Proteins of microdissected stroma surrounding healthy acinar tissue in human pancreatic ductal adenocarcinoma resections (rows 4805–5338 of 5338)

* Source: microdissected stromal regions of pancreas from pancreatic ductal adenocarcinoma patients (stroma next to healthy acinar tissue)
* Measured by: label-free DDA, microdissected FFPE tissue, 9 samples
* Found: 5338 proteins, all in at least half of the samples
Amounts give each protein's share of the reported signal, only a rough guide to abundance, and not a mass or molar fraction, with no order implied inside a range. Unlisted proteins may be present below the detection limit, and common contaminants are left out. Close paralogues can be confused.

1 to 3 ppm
gene	accession
AAMP	Q13685
ABCB7	O75027
ABCF2	Q9UG63
ACE	P12821
ACP6	Q9NPH0
ACTBL2	Q562R1
ACY3	Q96HD9
ADAMTS16	Q8TE57
ADAMTSL4	Q6UY14
AFMID	Q63HM1
ALDH8A1	Q9H2A2
ALG11	Q2TAA5
ALG3	Q92685
ALG6	Q9Y672
ANKRD22	Q5VYY1
AP1S3	Q96PC3
APOBEC3F	Q8IUX4
APOC4	P55056
ARL6IP1	Q15041
ARRB2	P32121
ATPAF1	Q5TC12
B3GNT7	Q8NFL0
BABAM2	Q9NXR7
BLOC1S5	Q8TDH9
BTD	P43251
BUD23	O43709
C17orf58	Q2M2W7
C2CD5	Q86YS7
C8orf33	Q9H7E9
CAMK1	Q14012
CD46	P15529
CDC42EP5	Q6NZY7
CDK10	Q15131
CDK16	Q00536
CDK7	P50613
CEACAM1	P13688
CELF1	Q92879
CEPT1	Q9Y6K0
CHMP1B	Q7LBR1
CHMP4C	Q96CF2
CLASP1	Q7Z460
CLPTM1L	Q96KA5
COMTD1	Q86VU5
COPZ2	Q9P299
CPXM2	Q8N436
CRLF1	O75462
CROT	Q9UKG9
CTSV	O60911
CYP4F12	Q9HCS2
DCDC2	Q9UHG0
DDX47	Q9H0S4
DHX57	Q6P158
DNAJB12	Q9NXW2
DOCK10	Q96BY6
DPH2	Q9BQC3
DPY19L1	Q2PZI1
EEF1A2	Q05639
EIF2D	P41214
ELOVL1	Q9BW60
EMG1	Q92979
EPHA2	P29317
EXOSC6	Q5RKV6
FAAH	O00519
FAM136A	Q96C01
FBLN7	Q53RD9
FCHO2	Q0JRZ9
FIG4	Q92562
FOXRED1	Q96CU9
FYTTD1	Q96QD9
GADD45GIP1	Q8TAE8
GDPGP1	Q6ZNW5
GFAP	P14136
GFM2	Q969S9
GFPT2	O94808
GLTP	Q9NZD2
GOSR2	O14653
GPALPP1	Q8IXQ4
GRAP2	O75791
GSTT2B	P0CG30
GTF3C1	Q12789
HGH1	Q9BTY7
HS2ST1	Q7LGA3
HSBP1	O75506
HSD3B7	Q9H2F3
ICAM3	P32942
IDI1	Q13907
IGHV1-3	A0A0C4DH29
IL37	Q9NZH6
IMP4	Q96G21
INPP5F	Q9Y2H2
IPO11	Q9UI26
IRF2BPL	Q9H1B7
ITFG1	Q8TB96
IWS1	Q96ST2
JCAD	Q9P266
KALRN	O60229
KCMF1	Q9P0J7
KDM5D	Q9BY66
KLC2	Q9H0B6
KLK10	O43240
KYNU	Q16719
LARP7	Q4G0J3
LIMD1	Q9UGP4
LRIG1	Q96JA1
LRWD1	Q9UFC0
MAP1LC3A	Q9H492
MAP4K3	Q8IVH8
MAP4K4	O95819
MAST3	O60307
MBLAC2	Q68D91
ME3	Q16798
MED17	Q9NVC6
MEPCE	Q7L2J0
METAP1	P53582
METTL14	Q9HCE5
MFN1	Q8IWA4
MMP28	Q9H239
MRPL10	Q7Z7H8
MRPL22	Q9NWU5
MRPL55	Q7Z7F7
MRPL9	Q9BYD2
MRPS10	P82664
MRPS14	O60783
MRPS15	P82914
MRPS18A	Q9NVS2
MRPS33	Q9Y291
MRPS35	P82673
MSMO1	Q15800
MSRA	Q9UJ68
MTG1	Q9BT17
MTHFD2	P13995
MTMR12	Q9C0I1
MTPAP	Q9NVV4
MYL11	Q96A32
MYL6B	P14649
NEB	P20929
NEFM	P07197
NELFCD	Q8IXH7
NMRAL1	Q9HBL8
NOSIP	Q9Y314
NPR3	P17342
NRAS	P01111
NRF1	Q16656
NTMT1	Q9BV86
P2RX4	Q99571
PARD3	Q8TEW0
PARVG	Q9HBI0
PDCL3	Q9H2J4
PIGU	Q9H490
PIP4P1	Q86T03
PITPNM1	O00562
PLA2G15	Q8NCC3
PLAUR	Q03405
PLEKHF2	Q9H8W4
POGLUT1	Q8NBL1
POLR1E	Q9GZS1
POMGNT2	Q8NAT1
PPIG	Q13427
PRKD2	Q9BZL6
PRPF38B	Q5VTL8
PRPF39	Q86UA1
PRRC2A	P48634
PTK2B	Q14289
PUM2	Q8TB72
PWP2	Q15269
PXDC1	Q5TGL8
RABEP1	Q15276
RABL2B	Q9UNT1
RANBP10	Q6VN20
RBM15B	Q8NDT2
RBSN	Q9H1K0
RCL1	Q9Y2P8
RDH10	Q8IZV5
RHBDF1	Q96CC6
RICTOR	Q6R327
RIN1	Q13671
RNASE4	P34096
RNF114	Q9Y508
RNF20	Q5VTR2
RPL3L	Q92901
RPP30	P78346
RPS4Y1	P22090
S100B	P04271
SDCBP2	Q9H190
SELENOF	O60613
SERPINA7	P05543
SERPINB13	Q9UIV8
SETD3	Q86TU7
SF3B5	Q9BWJ5
SH2D3A	Q9BRG2
SHARPIN	Q9H0F6
SHOC2	Q9UQ13
SIL1	Q9H173
SLC1A5	Q15758
SLC29A1	Q99808
SLC3A1	Q07837
SMC2	O95347
SMIM20	Q8N5G0
SPP2	Q13103
SRA1	Q9HD15
SRBD1	Q8N5C6
SRCIN1	Q9C0H9
STX16	O14662
STX3	Q13277
SUGP2	Q8IX01
SYNC	Q9H7C4
SYNGR1	O43759
TACO1	Q9BSH4
TBC1D1	Q86TI0
TBCE	Q15813
TCAF1	Q9Y4C2
TEX10	Q9NXF1
TEX264	Q9Y6I9
TFCP2	Q12800
TGFB1	P01137
THOC3	Q96J01
TMEM14C	Q9P0S9
TMEM160	Q9NX00
TMEM163	Q8TC26
TMEM167A	Q8TBQ9
TMEM192	Q8IY95
TMEM68	Q96MH6
TRIM26	Q12899
TRMT6	Q9UJA5
TSPAN8	P19075
UHRF1	Q96T88
USP48	Q86UV5
VPS26C	O14972
VPS41	P49754
VRK2	Q86Y07
VSIG4	Q9Y279
VSIG8	P0DPA2
WDR45B	Q5MNZ6
WDR55	Q9H6Y2
WLS	Q5T9L3
WNT2B	Q93097
XPNPEP3	Q9NQH7
ZC3HAV1L	Q96H79
ZFP91	Q96JP5
ZNF326	Q5BKZ1
ZNF598	Q86UK7

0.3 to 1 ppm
gene	accession
ABCC4	O15439
ADAM17	P78536
ADPRH	P54922
AFG2B	Q9BVQ7
AGFG2	O95081
ALG10	Q5BKT4
ALG12	Q9BV10
ALOXE3	Q9BYJ1
AMY1A	P04745
ANAPC1	Q9H1A4
ANKHD1	Q8IWZ3
ANKRD13A	Q8IZ07
AP5S1	Q9NUS5
APP	P05067
ARHGAP32	A7KAX9
ARHGAP35	Q9NRY4
ARHGEF11	O15085
ARID2	Q68CP9
ARL15	Q9NXU5
ARL6IP4	Q66PJ3
ASPSCR1	Q9BZE9
ATG5	Q9H1Y0
AUP1	Q9Y679
B4GALT4	O60513
BACH1	O14867
BAK1	Q16611
BCAP29	Q9UHQ4
BCLAF3	A2AJT9
BHLHE40	O14503
BORCS6	Q96GS4
BPIFA1	Q9NP55
BPTF	Q12830
BSDC1	Q9NW68
BSPRY	Q5W0U4
C17orf75	Q9HAS0
C2orf72	A6NCS6
CALCOCO2	Q13137
CALHM5	Q8N5C1
CCDC134	Q9H6E4
CCDC18	Q5T9S5
CCDC186	Q7Z3E2
CCNK	O75909
CD177	Q8N6Q3
CDC40	O60508
CDC42BPG	Q6DT37
CDK4	P11802
CDKN1B	P46527
CHST4	Q8NCG5
CHUK	O15111
CIAO1	O76071
CLDN18	P56856
CLSTN1	O94985
CMTR1	Q8N1G2
CNOT7	Q9UIV1
COA7	Q96BR5
COL4A6	Q14031
COQ10B	Q9H8M1
COQ7	Q99807
COX17	Q14061
CRELD1	Q96HD1
CTIF	O43310
CXCL14	O95715
CYB561	P49447
CYP2C18	P33260
DCTN6	O00399
DDHD2	O94830
DEF6	Q9H4E7
DGKZ	Q13574
DHCR24	Q15392
DHRS11	Q6UWP2
DICER1	Q9UPY3
DIMT1	Q9UNQ2
DIP2A	Q14689
DPF2	Q92785
DPP8	Q6V1X1
DSG4	Q86SJ6
DTNBP1	Q96EV8
DYNLT1	P63172
EBP	Q15125
EFHD1	Q9BUP0
EMC3	Q9P0I2
ENGASE	Q8NFI3
ENOSF1	Q7L5Y1
EXOSC3	Q9NQT5
EXOSC7	Q15024
FAM174B	Q3ZCQ3
FAM20B	O75063
FAM3B	P58499
FAM83B	Q5T0W9
FBP2	O00757
FBXO7	Q9Y3I1
FNDC3B	Q53EP0
FUT2	Q10981
GAN	Q9H2C0
GFER	P55789
GREM1	O60565
GRWD1	Q9BQ67
GSTZ1	O43708
GTF2F2	P13984
GTPBP6	O43824
GUF1	Q8N442
H3-4	Q16695
HLA-E	P13747
HMCES	Q96FZ2
HMGN1	P05114
HMGN2	P05204
HOOK2	Q96ED9
HPGD	P15428
HSP90AB4P	Q58FF6
HYPK	Q9NX55
ICMT	O60725
IER3IP1	Q9Y5U9
IGHV1-46	P01743
IGSF8	Q969P0
IMUP	Q9GZP8
INPP4A	Q96PE3
INTS5	Q6P9B9
INTS7	Q9NVH2
INTS8	Q75QN2
ISCU	Q9H1K1
IVL	P07476
JAGN1	Q8N5M9
KEAP1	Q14145
KIAA1671	Q9BY89
KIFAP3	Q92845
KIN	O60870
KLHL22	Q53GT1
KRR1	Q13601
LENG9	Q96B70
LSM14B	Q9BX40
LTN1	O94822
MACO1	Q8N5G2
MBD2	Q9UBB5
MCM9	Q9NXL9
MED23	Q9ULK4
METTL16	Q86W50
MGAM2	Q2M2H8
MICAL3	Q7RTP6
MMTAG2	Q9BU76
MOCS3	O95396
MON1B	Q7L1V2
MRPL18	Q9H0U6
MRPS17	Q9Y2R5
MRPS24	Q96EL2
MST1R	Q04912
MTA3	Q9BTC8
MTMR2	Q13614
MTMR9	Q96QG7
MYORG	Q6NSJ0
N4BP1	O75113
NCOR2	Q9Y618
NDUFA11	Q86Y39
NEBL	O76041
NEDD4	P46934
NEO1	Q92859
NF2	P35240
NFIA	Q12857
NINL	Q9Y2I6
NMD3	Q96D46
NMNAT3	Q96T66
NMRK1	Q9NWW6
NOC3L	Q8WTT2
NOC4L	Q9BVI4
NOL9	Q5SY16
NR3C1	P04150
NSMCE3	Q96MG7
NUDCD3	Q8IVD9
NUDT16L1	Q9BRJ7
PAFAH2	Q99487
PCID2	Q5JVF3
PEX13	Q92968
PFKFB3	Q16875
PIK3C3	Q8NEB9
PIK3CD	O00329
PIK3R1	P27986
PLCB4	Q15147
PLXNC1	O60486
POLD2	P49005
POLD3	Q15054
POLG2	Q9UHN1
POLR2D	O15514
POLR2G	P62487
PPIP5K1	Q6PFW1
PPIP5K2	O43314
PPP2CA	P67775
PPP2R5C	Q13362
PRKAR1B	P31321
PRRC2B	Q5JSZ5
PTMS	P20962
PTPRE	P23469
PUS7	Q96PZ0
QSOX2	Q6ZRP7
RASSF2	P50749
RB1	P06400
RBM26	Q5T8P6
RBM7	Q9Y580
RCC1L	Q96I51
REPIN1	Q9BWE0
RFLNA	Q6ZTI6
RING1	Q06587
RIPK3	Q9Y572
RNF2	Q99496
RNF31	Q96EP0
RPS6KB1	P23443
RRM1	P23921
RUNX1	Q01196
SAMD4B	Q5PRF9
SAMD9L	Q8IVG5
SCD5	Q86SK9
SEC16B	Q96JE7
SELENOO	Q9BVL4
SEMG2	Q02383
SENP8	Q96LD8
SFSWAP	Q12872
SIRT3	Q9NTG7
SLC1A4	P43007
SLC44A4	Q53GD3
SMAD5	Q99717
SMARCA1	P28370
SMYD3	Q9H7B4
SP110	Q9HB58
SPAG7	O75391
SRGAP2	O75044
SRR	Q9GZT4
ST6GALNAC1	Q9NSC7
STX17	P56962
SURF1	Q15526
TAOK1	Q7L7X3
TBC1D13	Q9NVG8
TBC1D22A	Q8WUA7
TGFB2	P61812
TGFBRAP1	Q8WUH2
THAP4	Q8WY91
TMC5	Q6UXY8
TMPPE	Q6ZT21
TOMM20	Q15388
TOMM22	Q9NS69
TRAF6	Q9Y4K3
TRAPPC11	Q7Z392
TRAPPC12	Q8WVT3
TRAPPC8	Q9Y2L5
TRIM2	Q9C040
TRIP13	Q15645
TRMT1	Q9NXH9
TSPAN13	O95857
TSR1	Q2NL82
TTC7B	Q86TV6
TTC9C	Q8N5M4
TUBGCP2	Q9BSJ2
TUT7	Q5VYS8
TXNDC9	O14530
UBE2H	P62256
UBE4B	O95155
UNC93B1	Q9H1C4
UPF2	Q9HAU5
USP19	O94966
USP6NL	Q92738
USP8	P40818
USP9Y	O00507
UTP18	Q9Y5J1
VMA22	Q96NT0
VNN1	O95497
VPS37B	Q9H9H4
VPS8	Q8N3P4
WAS	P42768
WDR33	Q9C0J8
WDR7	Q9Y4E6
WDR70	Q9NW82
WIPI2	Q9Y4P8
XIAP	P98170
YIPF4	Q9BSR8
YTHDF1	Q9BYJ9
ZC3H7B	Q9UGR2
ZCCHC8	Q6NZY4
ZKSCAN1	P17029

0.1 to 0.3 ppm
gene	accession
AKAP8	O43823
ATP11B	Q9Y2G3
EHBP1	Q8NDI1
FMC1	Q96HJ9
KSR1	Q8IVT5
MAMDC2	Q7Z304
MTMR6	Q9Y217
OARD1	Q9Y530
PCP4L1	A6NKN8
PPP2R2B	Q00005
RBM6	P78332
RRP15	Q9Y3B9
ST7	Q9NRC1
UQCC1	Q9NVA1

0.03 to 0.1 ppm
gene name	accession
CCDC9B	Q6ZUT6
CSTF2T	Q9H0L4
KCNJ5	P48544
SLC4A7	Q9Y6M7